Title: Chitinase-like protein 3 (Chil3), Mus musculus [O35744]

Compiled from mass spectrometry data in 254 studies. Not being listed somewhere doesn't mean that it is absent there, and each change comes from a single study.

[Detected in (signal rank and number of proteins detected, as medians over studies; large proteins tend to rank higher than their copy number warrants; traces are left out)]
lineage-negative bone marrow cells: rank 5 of 4000 (1 study)
bone marrow neutrophils: rank 8 of 3700 (4 studies, 2 to 19)
forearm bone: rank 10 of 6400 (1 study)
Hoxb8-derived neutrophils: rank 9 of 3900 (1 study)
pelvis: rank 13 of 6100 (1 study)
bone marrow: rank 9 of 2600 (5 studies, 7 to 18)
calvaria: rank 14 of 4600 (1 study)
monocytic MDSCs: rank 10 of 1900 (1 study)
AML cells: rank 19 of 5600 (1 study)
alveolar macrophages: rank 18 of 4000 (1 study)
lung neutrophils: rank 22 of 4000 (2 studies, 19 to 25)
bone marrow myeloid cells: rank 6 of 300 (1 study)
preosteoclasts: rank 30 of 5600 (1 study)
femur: rank 26 of 3700 (2 studies, 12 to 41)
bronchoalveolar lavage fluid: rank 10 of 320 (5 studies, 3 to 35)
liver-recruited macrophages: rank 46 of 4600 (1 study)
bone marrow inflammatory monocytes: rank 59 of 6700 (1 study)
blood myeloid cells: rank 58 of 6000 (1 study)
kidney abscess (Mus musculus with Staphylococcus aureus): rank 38 of 2100 (1 study)
bone marrow monocytes: rank 55 of 4100 (1 study)
synovial fluid: rank 62 of 2000 (1 study)
spleen: rank 110 of 6300 (12 studies, middle half 34 to 530)
saliva: rank 82 of 2700 (1 study)
abscess interface (Mus musculus with Staphylococcus aureus): rank 83 of 2200 (1 study)
splenic red pulp macrophages: rank 150 of 6400 (1 study)
oral lavage: rank 33 of 200 (1 study)
bone marrow-derived dendritic cells: rank 140 of 2900 (2 studies, 79 to 200)
BV-2 cells: rank 210 of 5300 (2 studies, 79 to 340)
cochlea: rank 130 of 1300 (1 study)
kidney cortex: rank 160 of 1800 (1 study)
Hoxb8-derived macrophages: rank 280 of 5100 (2 studies, 190 to 370)
myeloid-derived suppressor cells: rank 81 of 340 (1 study)
feces (microbial community with Mus musculus): rank 140 of 750 (1 study)
lung: rank 380 of 5400 (20 studies, middle half 120 to 630)
bone marrow-derived dendritic cells (Mus musculus with Murine coronavirus): rank 320 of 2600 (1 study)
dendritic cells: rank 170 of 560 (1 study)
ascites: rank 300 of 1500 (2 studies, 290 to 300)
kidney (Mus musculus with Mouse kidney parvovirus): rank 360 of 2100 (1 study)
blood plasma (Mus musculus with Candida albicans): rank 190 of 450 (1 study)
bone marrow-derived macrophages: rank 620 of 4300 (12 studies, middle half 290 to 1200)
leukemia stem cells: rank 820 of 6100 (2 studies, 7 to 1600)
alveolar type 2 cells: rank 770 of 3700 (1 study)
urine: rank 350 of 620 (4 studies, 74 to 410)
lung tumor: rank 1100 of 5000 (2 studies, 830 to 1300)
hepatocellular carcinoma tumor: rank 520 of 1100 (1 study)
blood plasma: rank 520 of 1100 (5 studies, 370 to 930)
pancreatic ductal adenocarcinoma xenograft (Homo sapiens with Mus musculus): rank 880 of 2800 (1 study)
peripheral nerve: rank 990 of 2900 (1 study)
microglia: rank 1400 of 6000 (5 studies, 680 to 2000)
dorsal root ganglion macrophages: rank 800 of 1900 (1 study)
kidney tubules: rank 1500 of 6100 (2 studies, 910 to 2000)
blood serum: rank 550 of 840 (3 studies, 270 to 620)
trachea: rank 690 of 1300 (1 study)
spinal cord macrophages: rank 1800 of 8400 (1 study)
cecal contents (microbial community with Mus musculus): rank 840 of 1800 (1 study)
forepaw: rank 1200 of 3500 (1 study)
glomerulus: rank 1800 of 7200 (2 studies, 1400 to 2300)
colon: rank 1600 of 5700 (6 studies, 420 to 3200)
kidney: rank 1700 of 5700 (19 studies, middle half 1300 to 1800)
blood basophils: rank 1400 of 3700 (1 study)
macrophages: rank 1700 of 5500 (2 studies, 1600 to 1800)
heart infarct border zone: rank 1300 of 2900 (1 study)
CD8 T cells: rank 2000 of 6500 (3 studies, 1200 to 3800)
preCFU-E bone marrow progenitors: rank 1600 of 4400 (1 study)
preMegE bone marrow progenitors: rank 1600 of 4200 (1 study)
heart left ventricle: rank 1800 of 5000 (1 study)
colon (Mus musculus with Citrobacter rodentium): rank 1700 of 4700 (1 study)
cecal submucosal edema: rank 1200 of 2100 (1 study)
liver: rank 2000 of 5300 (62 studies, middle half 1500 to 3000)
brain endothelial cells: rank 2100 of 4900 (4 studies, 990 to 3500)
bone marrow pro/pre-B cells: rank 2000 of 4200 (1 study)
glomeruli: rank 3200 of 9700 (1 study)
dorsal root ganglion: rank 2900 of 7900 (3 studies, 1000 to 3200)
cerebrospinal fluid: rank 1800 of 2800 (1 study)
stomach: rank 3000 of 8000 (2 studies, 1500 to 4600)
colon epithelial cells: rank 2900 of 6800 (3 studies, 2100 to 3700)
soleus muscle: rank 2300 of 4200 (1 study)
paw skin: rank 3000 of 6900 (2 studies, 1700 to 4300)
RAW264.7 cells: rank 1900 of 2800 (1 study)
CD4+ T cells: rank 3300 of 7100 (3 studies, 550 to 3800)
sciatic nerve: rank 2800 of 5100 (2 studies, 920 to 4700)
left ventricle: rank 2800 of 5100 (2 studies, 2700 to 2900)
gonadal adipose tissue: rank 3200 of 6400 (1 study)
cortical GFP-negative cells: rank 2500 of 3900 (2 studies, 2000 to 3000)
skeletal muscle: rank 3000 of 5600 (4 studies, 1500 to 4300)
small intestine: rank 3300 of 6900 (1 study)
pancreas: rank 3400 of 7400 (2 studies, 3200 to 3700)
cortex: rank 3300 of 6700 (1 study)
intestinal epithelial cells: rank 3400 of 7300 (1 study)
diaphragm: rank 3200 of 6100 (1 study)
neuroblastoma tumor: rank 3700 of 8200 (2 studies, 2400 to 5100)
right ventricle: rank 3100 of 4900 (1 study)
thymus: rank 4200 of 7900 (2 studies, 3700 to 4600)
subcutaneous white adipose tissue: rank 3600 of 6100 (3 studies, 3500 to 4900)
forebrain: rank 4300 of 7600 (1 study)
mammary xenograft tumor (Homo sapiens with Mus musculus): rank 5400 of 8100 (1 study)

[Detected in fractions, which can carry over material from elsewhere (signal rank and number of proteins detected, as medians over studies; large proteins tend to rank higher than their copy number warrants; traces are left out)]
bone marrow, membranes: rank 6 of 8500 (1 study)
bone marrow neutrophils, neutrophil extracellular traps (Mus musculus with SFTS virus): rank 5 of 4200 (1 study)
bone marrow neutrophils, neutrophil extracellular traps: rank 8 of 4600 (1 study)
bone marrow c-Kit+ cells, culture medium: rank 9 of 1000 (1 study)
mast cell intracellular traps, secretome: rank 6 of 440 (1 study)
bone marrow, cytoplasm: rank 43 of 7300 (1 study)
bronchoalveolar lavage fluid, extracellular vesicles: rank 44 of 330 (1 study)
lung, extracellular vesicles: rank 240 of 2600 (1 study)
lung, nuclear extract: rank 420 of 7400 (1 study)
kidney tubular epithelial cells, mitochondria: rank 370 of 1400 (1 study)
lung, integral membranes: rank 640 of 2200 (1 study)

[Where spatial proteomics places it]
nucleus: liver

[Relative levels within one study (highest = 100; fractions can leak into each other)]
lung 100, spleen 7, kidney 1, thymus 1
BV-2 cells 100, cultured microglia 1, microglia 1
kidney 100, liver 56, brain 32
bone marrow 100, spleen 18, lung 12, liver 2, down to large intestine 1
paw skin 100, dorsal root ganglion 35, sciatic nerve 8

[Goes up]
blood plasma of C57BL/6 (Black) mice | 12 days after Trypanosoma brucei brucei infection vs before infection, in control Black mice | 3.8× (n=3)
blood plasma of haptoglobin-knockout mice | 12 days after Trypanosoma brucei brucei infection vs before infection, in haptoglobin-knockout mice | 4.3× (n=3)
blood serum of adult male C57BL/6JCrl mice | adenine-induced chronic kidney disease vs control diet, both vehicle-treated | 2.1× (n=5)
FFPE colon tissue of mice | DSS colitis vs untreated | quantified only in DSS (n=3)
distal colon of mice | treated vs untreated | 110× (n=8)
forepaws of mice | RDEB vs wild type, 3-4 weeks old | 7.7× (n=3)
Hoxb8-immortalized myeloid progenitors from C57BL/6 mice differentiated into macrophages in culture | CCDC134 knockout vs control sgRen | 1.6× (n=4)
neutrophils differentiated from mouse Hoxb8 cells for 4 days vs mouse Hoxb8 cell-derived progenitors, before differentiation | day 4 neutrophils vs day 0 progenitors, control cells | 960× (n=3)
paraffin-embedded ileum of female C57BL/6 mice | Schistosoma mansoni infection (7 weeks) vs uninfected | quantified only in week 7 infected (n=3)
paraffin-embedded ileum of female C57BL/6 mice | 7 weeks vs 5 weeks after Schistosoma mansoni infection | quantified only in week 7 infected (n=3)
kidney lysosomal fractions of mice | AEP knockout vs wild type | 27× (n=3)
kidney of adult mice | unilateral ureteral obstruction vs sham operation | 8.2× (n=5)
kidney of adult male C57Bl6 mice | 30% caloric restriction vs ad libitum feeding, both with vehicle | 2.3× (n=5)
kidney of C57BL/6J mice | 4 weeks vs 1 week of age | 2× (n=10)
kidney of adult male C57BL/6 mice | sepsis-associated acute kidney injury vs sepsis without kidney injury, both 24 h after LPS | 4.4× (n=6)
kidney of male mice | ischemia-reperfusion injury vs sham, both on control diet | 13× (n=3)
kidney of male mice | ischemia-reperfusion injury vs sham, both on methionine-deprived diet | 6.2× (n=3)
left ventricle of adult mice | high-fat diet, L-NAME and chronic hypoxia vs standard chow diet | 1.9× (n=5)
Lin-negative leukemia stem cells sorted from spleens of leukemic mice | Slc6a6 (TauT) knockout vs wild type | 4.8× (n=5)
liver of mice | CDAHFD vs regular chow | 2.8× (n=6)
livers of adult female mice after 24 h fasting | hepatocyte Tsc1 knockout with RagA GTP vs wild type | 1.9× (n=4)
liver of mice | liver-specific Lonp1 knockout vs wild type | 2.5× (n=3)
liver of mice | old (19-21 months) vs young adult (3-4 months) | quantified only in Old (n=5)
liver of mice | treadmill exercise training vs sedentary, both on a high-fat diet | 1.8× (n=8)
lungs of adult mice with doxycycline-inducible Nedd4-2 deletion in lung epithelial cells and littermate controls | Nedd4-2 conditional knockout vs control, both on vehicle food | 15× (n=8)
lung of adult male C57BL/6 mice | LPS vs saline control | 5× (n=3)
lung of adult male C57BL/6 mice | LPS plus insulin vs saline control | 4.6× (n=3)
lung of mice | Bothrops jararaca venom (3 h) vs saline | 2× (n=6)
macrophages differentiated in culture from mouse Hoxb8 progenitors with M-CSF | LPS (100 ng/ml, 24 h) vs untrained | 1.7× (n=4)
macrophages differentiated in culture from mouse Hoxb8 progenitors with M-CSF | poly(I:C) (10 µg/ml, 24 h) vs untrained | 1.8× (n=4)
pancreas of mice | cerulein-induced acute pancreatitis vs sham | 11× (n=6)
proximal colon of mice | treated vs untreated | 150× (n=8)
right ventricle of mice | Pkp2 conditional knockout vs control | 2× (n=5)
right ventricle of adult mice | high-fat diet, L-NAME and chronic hypoxia vs standard chow diet | 3.7× (n=4)
sciatic nerve of 4-week-old female mice | spared nerve injury vs sham surgery, 7 days after | 2.5× (n=6)
sciatic nerve of 12-week-old male mice | spared nerve injury vs sham surgery, 7 days after | 2.8× (n=6)
sciatic nerve of 4-week-old male mice | spared nerve injury vs sham surgery, 14 days after | 2.1× (n=6)
back skin of adult mice | imiquimod with vehicle gel vs vehicle gel only | 72× (n=6)
spleen of C57BL/6J mice | 4 weeks vs 1 week of age | 1.5× (n=10)
24 h urine collections from adult LRP2(fl/fl);apoE-Cre mice | proximal tubule megalin deletion vs Cre-negative control, before cardiac arrest and CPR | 3.6× (n=2)

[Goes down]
membrane fraction of bone marrow cells from INR leukemic mice cultured ex vivo | methyl beta-cyclodextrin (24 h) vs vehicle | 1.6× (n=3)
membrane fraction of bone marrow cells from INR leukemic mice co-cultured with bone marrow endothelial cells | Compound 27 Elovl1 inhibitor (7 days) vs vehicle | 8.8× (n=3)
Ly6C-high CD11b-low monocytes (homeostatic osteoclast precursors) sorted from bone marrow of mice | chronic inflammation vs control, in CD11b-low precursors | 1.7× (n=4)
bronchoalveolar lavage fluid of mice after intratracheal instillation | carbon black (162 µg, day 1) vs vehicle control | 1.9× (n=3)
cochleae of male BALB/c mice vs cochleae of adult male BALB/c mice | neonatal vs normal-hearing adult | quantified only in Normal adult (n=3)
isolated glomeruli from kidneys of mice | nephrin immunization vs PBS control | 2.6× (n=6)
Hoxb8-derived mouse macrophages | Borcs7 knockout vs vector control | 5.5× (n=8)
leukemia stem cell-enriched GFP+Kit+ bone marrow cells from mice transplanted with LSK cells transduced with an oncogene | AML1-ETO-driven vs MLL-AF9-driven leukemia | 3.9× (n=4)
liver of mice fed a choline-deficient, L-amino acid-defined, high-fat diet | Cideb ASO vs control ASO, both on CDAHFD | 2.1× (n=6)
liver of C57BL/6J mice | 4 weeks vs 1 week of age | 3.3× (n=10)
livers of adult female mice after 24 h fasting | hepatocyte Tsc1 knockout vs wild type | 1.4× (n=4)
liver of mice | advanced NASH (fibrotic) vs normal | 2× (n=8)
lungs of adult mice with doxycycline-inducible Nedd4-2 deletion in lung epithelial cells and littermate controls | pirfenidone vs vehicle in Nedd4-2 conditional knockout mice | 7.8× (n=8)
allograft tumors of mouse melanoma cells grown in C57BL/6 mice | Ndufs4 knockout vs non-targeting control | 5.7× (n=4)
primary hepatocytes isolated from liver of adult male C57BL/6NTac mice and 2D-cultured vs liver of adult male C57BL/6NTac mice | 24 h 2D culture of primary hepatocytes vs whole liver | quantified only in Liver (n=8)
right ventricle of adult mice | chronic hypoxia vs standard chow diet (normoxia) | 2.5× (n=4)
back skin of adult mice | zileuton vs vehicle gel, both with imiquimod | 4.1× (n=6)
back skin of adult mice | cligosiban vs vehicle gel, both with imiquimod | 11× (n=6)
back skin of adult mice | anti-IL-17RA antibody vs vehicle gel, both with imiquimod | 6.7× (n=6)
thymus of mice | Lck knockout vs wild type | 3.5× (n=3)

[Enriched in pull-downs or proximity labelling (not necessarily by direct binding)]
lysosome immunoprecipitates from liver of adult mice | LysoTag (L+) lysosome IP vs control (L-) IP | 86× (n=3)

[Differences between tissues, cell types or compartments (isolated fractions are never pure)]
Mus musculus | abscess interface vs cortex, 10 days post infection | 22× higher (n=2)
Mus musculus bone marrow monocytes | CD11b-high vs CD11b-low precursors, both from control mice | 1.6× higher (n=4)
Mus musculus | isolated brain endothelial cells vs full brain tissue | quantified only in Brain endothelial cells (n=4)
Mus musculus | cTECs vs mTECs | 1.8× lower (n=3)
Mus musculus | dorsal spinal cord vs dorsal root ganglia | 13× lower (n=6)
Mus musculus | kidney vs brain | 3× higher (n=2)
Mus musculus | abscess vs cortex, 4 days post infection | 4.3× higher (n=3)
Mus musculus | abscess vs cortex, 10 days post infection | 18× higher (n=2)
Mus musculus | liver vs brain | 1.7× higher (n=2)
Mus musculus | lung vs kidney | 180× higher (n=3)
Mus musculus nuclear extract | lung vs liver, ZT7 | 10× higher (n=3)
Mus musculus nuclear extract | lung vs liver, ZT10 | 4× higher (n=3)
Mus musculus | pDC vs cDC1 | 2.1× lower (n=4)
Mus musculus | thymus vs spleen | 100× lower (n=3)